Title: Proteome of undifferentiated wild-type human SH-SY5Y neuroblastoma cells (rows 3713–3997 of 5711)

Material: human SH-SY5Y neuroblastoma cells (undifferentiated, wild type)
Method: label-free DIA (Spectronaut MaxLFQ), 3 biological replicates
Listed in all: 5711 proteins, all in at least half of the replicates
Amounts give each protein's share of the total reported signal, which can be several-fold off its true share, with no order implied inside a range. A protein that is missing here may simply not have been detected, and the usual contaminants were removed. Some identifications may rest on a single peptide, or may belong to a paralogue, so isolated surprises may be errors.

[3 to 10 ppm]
AASS
ABCB7
ABCB8
ABCD1
ACAD8
ACBD5
ACSF2
ADA
AHCYL1
AK6
AKR1C3
ALKBH2
ANAPC2
ANKHD1
ANKS1A
AP3M2
ASAP2
ATP6V0A2
ATXN3
AVL9
BAIAP2
BRCC3
BRD2
C11orf68
C17orf75
C1orf198
C5orf24
C8orf82
CAAP1
CAMSAP2
CAPN7
CARS2
CASTOR2
CCDC137
CCDC43
CCDC71L
CCDC90B
CCDC97
CD151
CD58
CDC123
CDC26
CDK13
CDS2
CENPB
CHCHD1
CHD3
CHD7
CHMP3
CHMP4A
CHRAC1
CHRNA4
CIT
CKS2
CLIP1
CMSS1
COG3
COLEC11
COQ6
CSNK1D
CYFIP2
CYTH3
DDX51
DERPC
DHX57
DLGAP4
DNAJC17
DOCK6
DPH2
EBP
EDEM3
EIF4ENIF1
ELMO1
ELP5
EPDR1
EPHA2
EXOC6
FAM114A1
FAM120C
FLVCR1
FNTB
FOCAD
FOXRED1
FUCA1
FYTTD1
GCA
GCC1
GGA3
GHITM
GINS4
GIT2
GLRX
GPR89A/GPR89B
GYS1
H7C0S8, readthrough, Argininosuccinate lyase
HDDC2
HEATR5A
HEXIM1
HSPA1L
HTRA2
IGF1R
INIP
INPP4A
INTS14
INTS5
INTS6
IRF6
IVNS1ABP
KANK2
KATNAL1
KIF13B
KIF3B
KLC4
KMT2A
LEMD3
LETM2
LGALSL
LMAN2L
LRRC20
LYSMD2
MAB21L1
MAP1LC3A
MBD1
MED1
MED15
MED16
MED22
MEN1
METTL9
MFSD10
MGME1
MGMT
MIER1
MIS12
MKKS
MKRN2
MLF2
MOB4
MOCS3
MORC3
MPC2
MPDZ
MPG
MPHOSPH6
MRM3
MRPL27
MRPL30
MRPL32
MRPS33
MSRB2
MTCH1
MTFR1L
MTRES1
NAA16
NAB1
NAT14
NBN
NCOR1
NCOR2
NOL10
NSMCE3
NUDT15
NUF2
OARD1
PACSIN3
PCIF1
PCLAF
PDPK1
PIGU
PIP4K2B
PMF1
POFUT1
POGK
POLR1D
PPIC
PPP1R13B
PPP4R3B
PREPL
PRKAB1
PRSS12
PSEN1
PSMD10
PSMG2
PTBP2
PTPRS
PUM2
QSER1
QTRT1
RABGEF1
RABGGTB
RABL3
RALBP1
RBBP6
RET
RIOK2
RMND5A
RNF31
RNGTT
RPAP1
RPL26L1
RRAGC/RRAGD
RRAS
RSL24D1
RWDD1
SAMD1
SCAF1
SCLT1
SCRN2
SDF2L1
SEC62
SETDB1
SETMAR
SFT2D3
SFXN2
SHMT1
SHTN1
SLC12A9
SLC25A15
SLC30A7
SLC4A1AP
SLC5A6
SMAP1
SMN1
SRP19
STARD3NL
STK3
STRIP1
STXBP3
SYF2
TACC3
TAX1BP1
TBC1D10B
TBC1D24
TBC1D9B
TBPL1
TENM3
THG1L
TMEM119
TMEM123
TMEM214
TMEM30A
TMEM9B/TMEM9
TOE1
TP53BP2
TRAPPC1
TRAPPC12
TRIM46
TRIM65
TRIP11
TRIQK
TRMT11
TRUB1
TSC22D1
TSC22D4
TSPYL5
TUBGCP4
TXNDC9
UAP1
UBE2L6
UBL7
UBXN8
UNK
URB1
URI1
USP13
VMA21
VPS13A
VPS35L
VPS37C
VPS51
VTI1A
WDFY1
WDR4
WDR45B
WDR46
WDR55
WDR75
WFIKKN2
WIPI2
ZC3H13
ZC3H7A
ZFYVE16
ZNF622
ZNF687
ZSWIM8